LOC542764 Superoxide dismutase, Zea mays

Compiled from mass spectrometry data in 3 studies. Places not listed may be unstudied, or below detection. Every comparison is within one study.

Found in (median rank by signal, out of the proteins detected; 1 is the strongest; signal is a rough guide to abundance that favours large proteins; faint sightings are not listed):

  embryo | rank 510 of 1400 (1 study)
  callus | rank 650 of 1400 (1 study)
  leaf | rank 900 of 1500 (1 study)
  root | rank 1300 of 2200 (1 study)

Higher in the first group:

  callus induced from immature embryo (one month) vs immature embryo — callus induced in culture from immature zygotic embryos of maize Tuxpeño VS-535 vs immature zygotic embryos of maize Tuxpeño VS-535 — 2.6-fold (n=3)
  mature embryo vs immature embryo — mature zygotic embryos of maize Tuxpeño VS-535 vs immature zygotic embryos of maize Tuxpeño VS-535 — 3.4-fold (n=3)
  PEG osmotic stress vs control in tolerant line — leaves of popcorn maize seedlings of the osmotic-tolerant inbred line 1824-2 — 3.3-fold (n=3)
  PEG osmotic stress vs control in sensitive line — leaves of popcorn maize seedlings of the osmotic-sensitive inbred line 1877-3 — 2.5-fold (n=3)